V9HVW7 (Prothymosin alpha) in Homo sapiens

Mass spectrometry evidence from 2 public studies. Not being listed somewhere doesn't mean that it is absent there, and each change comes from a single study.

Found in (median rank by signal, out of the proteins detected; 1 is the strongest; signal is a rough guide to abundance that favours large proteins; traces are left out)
- SEM cells | #74 of 8100 (1 study)
- KCNR cells | #260 of 8700 (1 study)
- MAST109 cells | #310 of 8700 (1 study)
- Mast97 cells | #320 of 8700 (1 study)